== Proteins in abundant-protein-depleted blood plasma of aged female rhesus macaques 14 days after motor cortex injury ==

Aged female rhesus macaques received a lesion targeted to the hand area of the primary motor cortex. They were then given intravenous infusions of either saline vehicle or extracellular vesicles derived from mesenchymal stromal cells, which are thought to dampen neuroinflammation and support repair. Blood plasma was drawn 14 days after the injury, before the second infusion, and samples from both treatment groups are combined here. The most abundant plasma proteins were removed with spin columns before analysis so that less abundant proteins could be detected.

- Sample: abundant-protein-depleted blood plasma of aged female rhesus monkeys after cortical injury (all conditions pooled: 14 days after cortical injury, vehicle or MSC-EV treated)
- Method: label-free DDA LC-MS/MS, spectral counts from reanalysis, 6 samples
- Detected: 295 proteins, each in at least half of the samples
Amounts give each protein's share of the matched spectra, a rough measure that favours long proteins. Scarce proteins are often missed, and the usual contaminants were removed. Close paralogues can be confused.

C3 (Complement C3): 78000 ppm; C4B (Complement C4-B preproprotein): 33000 ppm; TF (Serotransferrin): 33000 ppm; APOB (Apolipoprotein B-100): 32000 ppm; GC (Vitamin D-binding protein): 28000 ppm; EGK_12957 (Peptidase S1 domain-containing protein): 27000 ppm; EGK_16176 (Fibrinogen alpha chain): 27000 ppm; HRG (Histidine-rich glycoprotein): 26000 ppm; CFH (Complement factor H): 25000 ppm; SERPINA1 (Alpha-1-antitrypsin): 23000 ppm; FN1 (Fibronectin): 23000 ppm; PLG (Plasminogen): 23000 ppm; A1BG (Alpha-1-B glycoprotein): 21000 ppm; CP (Ceruloplasmin): 20000 ppm; C2 (Complement C2): 19000 ppm; AHSG (Alpha-2-HS-glycoprotein): 18000 ppm; FGB (Fibrinogen beta chain): 17000 ppm; EGK_08894 (Beta-2-glycoprotein 1): 15000 ppm; EGK_06541 (Hemopexin): 15000 ppm; EGK_06305 (Prothrombin): 15000 ppm; EGK_01711 (C4b-binding protein alpha chain): 14000 ppm.
GSN (Gelsolin): 13000 ppm; EGK_11564 (Inter-alpha-trypsin inhibitor heavy chain 4): 12000 ppm; SERPINC1 (Antithrombin-III): 12000 ppm; EGK_15803 (Albumin): 12000 ppm; KNG1 (Kininogen 1): 12000 ppm; APOA4 (Apolipoprotein A-IV): 11000 ppm; EGK_11809 (Histidine-rich glycoprotein): 10000 ppm; FGG (Fibrinogen gamma chain): 9700 ppm; ITIH1 (Inter-alpha-trypsin inhibitor heavy chain H1): 9300 ppm; LPA (Apolipoprotein(a)): 8900 ppm; C5 (Complement C5): 8500 ppm; EGK_15801 (Alpha-albumin): 8400 ppm; CLU (Clusterin): 8200 ppm; EGK_08321 (Vitronectin): 8200 ppm; LOC714514 (Complement C3): 8100 ppm; SERPINA3 (Serpin family A member 3): 7800 ppm; A2M (Alpha-2-macroglobulin): 7700 ppm; C7 (Complement component C7): 7300 ppm; EGK_19441 (Inter-alpha-trypsin inhibitor heavy chain 2): 7200 ppm; EGK_16010 (Complement factor I): 7200 ppm; C6 (Complement component C6): 7200 ppm.
C9 (Complement component C9): 6900 ppm; ITIH3 (Inter-alpha-trypsin inhibitor heavy chain H3): 6300 ppm; AZGP1 (Zinc-alpha-2-glycoprotein): 6300 ppm; C8A (Complement C8 alpha chain): 5400 ppm; SERPING1 (Plasma protease C1 inhibitor): 5200 ppm; EGK_07399 (Protein AMBP): 5000 ppm; KLKB1 (Plasma kallikrein): 5000 ppm; EGK_17196 (Coagulation factor XII): 4500 ppm; LOC100430319 (PZP alpha-2-macroglobulin like): 4300 ppm; C8B (Complement component C8 beta chain): 4200 ppm; MBL1 (Mannose-binding protein C): 4200 ppm; C1S (Complement C1s): 4200 ppm; EGK_11810 (Cystatin fetuin-B-type domain-containing protein): 4100 ppm; EGK_07989 (Alpha-2-antiplasmin): 4100 ppm; SERPIND1 (Heparin cofactor 2): 4000 ppm; FBLN1 (Fibulin-1): 4000 ppm; MASP2 (Mannan-binding lectin serine protease 2): 4000 ppm; LOC723314 (Uncharacterized protein): 4000 ppm; EGK_18625 (Ig-like domain-containing protein): 3800 ppm; APOA1 (Apolipoprotein A-I): 3600 ppm; C1R (complement subcomponent C1r): 3600 ppm.
GPLD1 (Phosphatidylinositol-glycan-specific phospholipase D): 3600 ppm; ECM1 (Extracellular matrix protein 1): 3500 ppm; A0A1D5QJP4 (Coagulation factor V): 3400 ppm; VWF (von Willebrand factor): 3400 ppm; HBB (Hemoglobin subunit beta): 3300 ppm; HGFAC (Hepatocyte growth factor activator serine protease): 3300 ppm; IGHA (IGHA*22): 3300 ppm; EGK_11208 (Vitamin K-dependent protein S): 3200 ppm; GLNC1 (Globin C1): 3200 ppm; IGFALS (Insulin-like growth factor-binding protein complex acid labile subunit): 3100 ppm; AOC3 (Amine oxidase): 3000 ppm; PGLYRP2 (Peptidoglycan recognition protein 2): 3000 ppm; MBL2 (Mannose-binding protein C): 2900 ppm; ATRN (Attractin): 2900 ppm; APOE (Apolipoprotein E): 2800 ppm; RBP4 (Retinol-binding protein 4): 2800 ppm; LUM (Lumican): 2700 ppm; CFP (Properdin): 2700 ppm; AGT (Angiotensinogen): 2600 ppm; MASP1 (Mannan-binding lectin serine protease 1): 2500 ppm; HABP2 (Factor VII-activating protease): 2400 ppm.
LRG1 (Leucine rich alpha-2-glycoprotein 1): 2300 ppm; EGK_09048 (Galectin-3-binding protein): 2200 ppm; F13B (Coagulation factor XIII B chain): 2100 ppm; EGK_01828 (Sushi domain-containing protein): 2000 ppm; IGFBP3 (Insulin-like growth factor-binding protein 3): 2000 ppm; EGK_06927 (Apolipoprotein C-III): 2000 ppm; EGK_11724 (C-type lectin domain-containing protein): 1900 ppm; EGK_14737 (Complement C2): 1900 ppm; C8G (Complement component C8 gamma chain): 1900 ppm; APCS (Pentraxin family member): 1800 ppm; F10 (Coagulation factor X): 1800 ppm; APOC2 (Apolipoprotein C-II): 1800 ppm; ITIH4 (Inter-alpha-trypsin inhibitor heavy chain 4): 1700 ppm; C4BPB (Complement component 4 binding protein beta): 1700 ppm; EGK_07990 (Pigment epithelium-derived factor): 1700 ppm; CPN2 (Carboxypeptidase N subunit 2): 1600 ppm; EGK_12095 (Serotransferrin): 1600 ppm; Q28495 (Fibrinogen A-alpha-chain): 1600 ppm; EGK_05773 (Vitamin K-dependent protein C): 1500 ppm; HP (Haptoglobin): 1500 ppm; CRISP3 (Cysteine rich secretory protein 3): 1400 ppm.
SERPINA7 (Alpha-1-antitrypsin): 1400 ppm; EGK_13925 (Paraoxonase): 1400 ppm; F9 (Coagulation factor IX): 1400 ppm; EGK_01830 (Complement factor H): 1300 ppm; IGLC1 (IGLC1*01): 1300 ppm; MST1 (Hepatocyte growth factor-like protein): 1300 ppm; CDH5 (Cadherin-5): 1300 ppm; PROZ (Vitamin K-dependent protein Z): 1200 ppm; CFD (Complement factor D): 1200 ppm; LOC721200 (Uncharacterized protein): 1200 ppm; ICAM1 (Intercellular adhesion molecule 1): 1200 ppm; SERPINA4 (Serpin family A member 4): 1200 ppm; ACTB (Actin, cytoplasmic 1): 1200 ppm; CD5L (CD5 molecule like): 1100 ppm; LOC100427524 (Ficolin 2): 1100 ppm; EGK_01516 (Fibrinogen C-terminal domain-containing protein): 1100 ppm; EFEMP1 (EGF-containing fibulin-like extracellular matrix protein 1): 1100 ppm; APOA2 (Apolipoprotein A-II): 1100 ppm; C1QC (Complement C1q C chain): 1100 ppm; JCHAIN (Joining chain of multimeric IgA and IgM): 1100 ppm; SHBG (Sex hormone-binding globulin): 1000 ppm.
C1RL (Complement C1r subcomponent-like protein): 990 ppm; CFHR2 (Complement factor H related 5): 980 ppm; SERPINA10 (Serpin family A member 10): 950 ppm; EGK_16922 (Monocyte differentiation antigen CD14): 910 ppm; F13A1 (Coagulation factor XIII A chain): 870 ppm; S100A9 (Protein S100): 830 ppm; CRTAC1 (Cartilage acidic protein 1): 830 ppm; EGK_18505 (Serpin domain-containing protein): 820 ppm; CAT (Catalase): 820 ppm; GPX3 (Glutathione peroxidase): 810 ppm; EGK_10081 (NTR domain-containing protein): 790 ppm; SAA4 (Serum amyloid A protein): 760 ppm; ADIC (Complement C1q subcomponent subunit A): 750 ppm; ORM1 (Alpha-1-acid glycoprotein): 690 ppm; FCN3 (Ficolin 3): 660 ppm; C1QB (Complement C1q B chain): 660 ppm; CPN1 (Carboxypeptidase N catalytic chain): 630 ppm; VMO1 (Vitelline membrane outer layer protein 1 homolog): 630 ppm; APOC4 (Apolipoprotein C-IV): 630 ppm; EGK_14847 (Peptidase inhibitor 16): 630 ppm; CNDP1 (Carnosine dipeptidase 1): 620 ppm.
EGK_05097 (Vitellogenin domain-containing protein): 620 ppm; ANG (Angiogenin): 620 ppm; SELL (L-selectin): 610 ppm; EGK_21572 (Di-N-acetylchitobiase): 590 ppm; EGK_06436 (Serum amyloid A protein): 580 ppm; APOC1B (Apolipoprotein C-I, basic form): 580 ppm; TTR (Transthyretin): 560 ppm; CETP (Cholesteryl ester transfer protein): 560 ppm; EGK_01890 (Sulfhydryl oxidase): 560 ppm; F11 (Coagulation factor XI): 560 ppm; EGK_18498 (Corticosteroid-binding globulin): 560 ppm; GRN (Progranulin): 550 ppm; S100A8 (Protein S100): 550 ppm; CDA (Cytidine deaminase): 550 ppm; Q1I0P8 (LILRAd): 510 ppm; SOD3 (Superoxide dismutase): 500 ppm; PROCR (Endothelial protein C receptor): 500 ppm; IGFBP6 (Insulin-like growth factor-binding protein 6): 500 ppm; VNN1 (Pantetheinase): 490 ppm; IGF1 (Insulin-like growth factor 1): 470 ppm; EGK_01783 (Chitinase-3-like protein 1): 440 ppm.
IGFBP4 (Insulin-like growth factor-binding protein 4): 430 ppm; CDH13 (Cadherin-13): 430 ppm; IGLC2A (IGLC2*02): 420 ppm; CST3 (Cystatin-C): 420 ppm; EGK_05626 (Interleukin-1 receptor type 2): 420 ppm; CDH1 (Cadherin-1): 410 ppm; FLT4 (Vascular endothelial growth factor receptor 3): 400 ppm; EGK_13974 (Pyruvate kinase): 380 ppm; CAMP (Cathelicidin antimicrobial peptide): 380 ppm; EGK_09300 (Carboxypeptidase B2): 380 ppm; IGFBP5 (Insulin-like growth factor-binding protein 5): 370 ppm; EGK_14712 (Apolipoprotein M): 370 ppm; BTD (Biotinidase): 350 ppm; EGK_05855 (Cathepsin D): 350 ppm; NAGLU (Alpha-N-acetylglucosaminidase): 340 ppm; B2M (Beta-2-microglobulin): 330 ppm; VTN (Vitronectin): 330 ppm; LBP (Lipopolysaccharide-binding protein): 320 ppm; LCAT (Phosphatidylcholine-sterol acyltransferase): 310 ppm; CA1 (Carbonic anhydrase 1): 300 ppm; W5QVR7 (Complement factor H-related 3-like protein): 300 ppm.
EGK_11478 (Neural cell adhesion molecule L1-like protein): 300 ppm; ICAM3 (Intercellular adhesion molecule 3): 290 ppm; CD163 (Scavenger receptor cysteine-rich type 1 protein M130): 280 ppm; ALDOA (Fructose-bisphosphate aldolase): 280 ppm; EGK_06926 (Apolipoprotein A-IV): 260 ppm, seen in 4 of 6; PRDX2 (Peroxiredoxin-2): 250 ppm; IGHV3-184 (IGHV3-184*01): 250 ppm, seen in 5 of 6; ADAMTS13 (ADAM metallopeptidase with thrombospondin type 1 motif 13): 250 ppm; EGK_07166 (Prostaglandin-H2 D-isomerase): 240 ppm; EGK_19693 (Mannose-binding protein C): 240 ppm, seen in 3 of 6; EGK_01706 (Sushi domain-containing protein): 240 ppm; EGK_12917 (Dipeptidase): 240 ppm; PPIA (Peptidyl-prolyl cis-trans isomerase A): 230 ppm, seen in 5 of 6; RNASE4 (Ribonuclease 4): 230 ppm; CRP (Pentraxin family member): 230 ppm; VCAM1 (Vascular cell adhesion protein 1): 220 ppm; IGFBP2 (Insulin-like growth factor-binding protein 2): 210 ppm; MB (Myoglobin): 200 ppm, seen in 4 of 6; THBS4 (Thrombospondin-4): 200 ppm, seen in 5 of 6; SOD1 (Superoxide dismutase [Cu-Zn]): 200 ppm; RARRES2 (Retinoic acid receptor responder protein 2): 200 ppm.
CD44 (CD44 antigen): 200 ppm; EGK_19851 (Mannose-binding protein C): 190 ppm, seen in 4 of 6; EGK_21268 (Collectin-11): 190 ppm; EGK_18507 (Serpin domain-containing protein): 190 ppm, seen in 5 of 6; NECTIN1 (Nectin-1): 190 ppm, seen in 5 of 6; ADIPOQ (Adiponectin, C1Q and collagen domain containing): 190 ppm; EGK_00344 (Basement membrane-specific heparan sulfate proteoglycan core protein): 180 ppm, seen in 5 of 6; HEG1 (Protein HEG homolog 1): 180 ppm; IGF2 (Insulin-like growth factor 2): 180 ppm; PLTP (Phospholipid transfer protein): 180 ppm; F7 (Coagulation factor VII): 180 ppm, seen in 5 of 6; EGK_02860 (Ig-like domain-containing protein): 170 ppm; LDHB (L-lactate dehydrogenase): 170 ppm; EGK_00816 (MACPF domain-containing protein): 170 ppm, seen in 3 of 6; PEPD (Xaa-Pro dipeptidase): 170 ppm, seen in 5 of 6; A0A5F8A387 (Ig-like domain-containing protein): 170 ppm, seen in 4 of 6; APOD (Apolipoprotein D): 160 ppm; PRG4 (Proteoglycan 4): 160 ppm; ICOSLG (ICOS ligand): 160 ppm; EGK_06090 (Amino acid transporter heavy chain SLC3A2): 160 ppm, seen in 5 of 6; IL1RAP (Interleukin-1 receptor accessory protein): 160 ppm, seen in 5 of 6.
ADGRF5 (Adhesion G protein-coupled receptor F5): 160 ppm; SAA1 (Amyloid protein A): 160 ppm, seen in 5 of 6; EGK_08577 (Myeloperoxidase): 160 ppm, seen in 5 of 6; A0AA48SG56 (Ig-like domain-containing protein): 150 ppm, seen in 4 of 6; EGK_09477 (Vitamin K-dependent protein Z): 150 ppm, seen in 5 of 6; EGK_20887 (Lysosome-associated membrane glycoprotein 2): 140 ppm; EGK_11933 (Carboxylic ester hydrolase): 140 ppm; EGK_15081 (CD109 antigen): 140 ppm, seen in 5 of 6; AGA (N(4)-(Beta-N-acetylglucosaminyl)-L-asparaginase): 140 ppm, seen in 5 of 6; TFRC (Transferrin receptor protein 1): 140 ppm; LYZ (Lysozyme C): 140 ppm, seen in 5 of 6; COL1A1 (Collagen alpha-1(I) chain preproprotein): 130 ppm, seen in 5 of 6; EGK_17019 (Macrophage colony-stimulating factor 1 receptor): 130 ppm; IGHV3-116 (IGHV3-116*01): 130 ppm, seen in 5 of 6; NCAM1 (Neural cell adhesion molecule 1): 130 ppm; ALCAM (CD166 antigen): 120 ppm, seen in 4 of 6; LTF (Lactotransferrin): 120 ppm, seen in 4 of 6; EGK_01708 (Complement receptor type 2): 120 ppm; LCP1 (Lymphocyte cytosolic protein 1): 120 ppm; HSPA5 (Endoplasmic reticulum chaperone BIP): 120 ppm, seen in 5 of 6; A0A1D5QYU1 (Selenoprotein P N-terminal domain-containing protein): 120 ppm.
IL6ST (Interleukin-6 receptor subunit beta): 120 ppm, seen in 5 of 6; COMP (Cartilage oligomeric matrix protein): 120 ppm, seen in 5 of 6; A0A5F7ZPK8 (Immunoglobulin lambda variable 3-27): 120 ppm, seen in 5 of 6; ALB (Albumin): 120 ppm, seen in 4 of 6; HYAL1 (Hyaluronidase): 120 ppm, seen in 5 of 6; DAG1 (Dystroglycan 1): 110 ppm, seen in 5 of 6; EGK_00817 (Complement component C8 beta chain): 110 ppm, seen in 4 of 6; EGK_01829 (Sushi domain-containing protein): 110 ppm, seen in 4 of 6; EGK_16991 (Kazal-like domain-containing protein): 110 ppm, seen in 4 of 6; ANGPTL3 (Angiopoietin-related protein 3): 110 ppm, seen in 5 of 6; IGFBP1 (Insulin-like growth factor-binding protein 1): 110 ppm, seen in 3 of 6; PTPRM (protein-tyrosine-phosphatase): 100 ppm; QSOX1 (Sulfhydryl oxidase): 100 ppm; EGK_14788 (Protein CutA): 100 ppm; CHGA (Chromogranin-A): 99 ppm; IGKV3-10 (IGKV3-10*01): 96 ppm, seen in 4 of 6; A0A0H4LDT8 (Immunglobulin light chain variable region): 95 ppm, seen in 4 of 6; EGK_05707 (Ig-like domain-containing protein): 95 ppm, seen in 3 of 6; LAMP1 (Lysosome-associated membrane glycoprotein 1): 93 ppm, seen in 5 of 6; MEGF8 (Multiple epidermal growth factor-like domains protein 8): 91 ppm, seen in 5 of 6; CHIT1 (Chitotriosidase-1): 91 ppm, seen in 5 of 6.
ERVMER34-1 (Endogenous retrovirus group MER34 member 1, envelope): 89 ppm, seen in 5 of 6; HEXB (Beta-hexosaminidase): 88 ppm, seen in 4 of 6; FGFR1 (Fibroblast growth factor receptor): 88 ppm, seen in 4 of 6; IGF2R (Cation-independent mannose-6-phosphate receptor): 80 ppm, seen in 3 of 6; IGLC6 (IGLC6*02): 73 ppm, seen in 3 of 6; EGK_15792 (C-X-C motif chemokine): 73 ppm, seen in 4 of 6; LOC722929 (Tubulin beta chain): 71 ppm, seen in 3 of 6; EGK_21153 (Phosphatidylinositol-glycan-specific phospholipase D): 71 ppm, seen in 4 of 6; ADAMDEC1 (ADAM like decysin 1): 70 ppm, seen in 3 of 6; EGK_03804 (Apolipoprotein F): 68 ppm, seen in 4 of 6; SSC5D (Soluble scavenger receptor cysteine-rich domain-containing protein SSC5D): 68 ppm, seen in 4 of 6; EGK_08876 (Intercellular adhesion molecule N-terminal domain-containing protein): 66 ppm, seen in 4 of 6; ENPP2 (Autotaxin): 64 ppm, seen in 3 of 6; EGK_18679 (Cathepsin B): 47 ppm, seen in 3 of 6; A0A0H4LJI9 (Immunglobulin light chain variable region): 47 ppm, seen in 3 of 6; IGHV7-4-1 (Immunoglobulin heavy variable 7-4-1): 47 ppm, seen in 3 of 6; PCSK9 (Proprotein convertase subtilisin/kexin type 9): 47 ppm, seen in 3 of 6; CTSZ (Cathepsin Z): 45 ppm, seen in 3 of 6; YWHAZ (14-3-3 protein zeta/delta): 45 ppm, seen in 3 of 6; TTN (Titin): 43 ppm, seen in 3 of 6; VIM (Vimentin): 43 ppm, seen in 3 of 6.
EGK_09666 (Thymosin beta): 43 ppm, seen in 3 of 6.

Values are each protein's share of the spectral counts in the sample, not absolute amounts. Complement components lead the list, with C3 at the top, followed by transport proteins such as serotransferrin, apolipoprotein B-100 and vitamin D-binding protein, and by coagulation factors including fibrinogen chains, plasminogen and prothrombin. Albumin ranks lower than in whole plasma, as expected after depletion of abundant proteins. Vehicle- and vesicle-treated animals are combined, so this list describes plasma composition after injury rather than any effect of treatment.